Title: Homo sapiens EPHA10 (Ephrin type-A receptor 10) [Q5JZY3]

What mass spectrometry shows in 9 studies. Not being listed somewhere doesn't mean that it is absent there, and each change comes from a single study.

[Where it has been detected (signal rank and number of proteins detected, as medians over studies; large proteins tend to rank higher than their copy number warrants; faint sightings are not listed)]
cerebrospinal fluid | no. 820 of 1300 (5 studies, 580 to 1000)
urine | no. 1300 of 2100 (2 studies, 1200 to 1400)

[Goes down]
subarachnoid hemorrhage vs control — cerebrospinal fluid from human patients — 2-fold (n=4)
day 1 vs day 0 of neuronal differentiation — H9 human embryonic stem cells differentiating into induced neurons by NGN2 induction — 1.5-fold (n=2)
day 2 vs day 0 of neuronal differentiation — H9 human embryonic stem cells differentiating into induced neurons by NGN2 induction — 1.4-fold (n=2)
day 4 vs day 0 of neuronal differentiation — H9 human embryonic stem cells differentiating into induced neurons by NGN2 induction — 1.5-fold (n=2)
day 6 vs day 0 of neuronal differentiation — H9 human embryonic stem cells differentiating into induced neurons by NGN2 induction — 1.6-fold (n=2); this study has 3 more such comparisons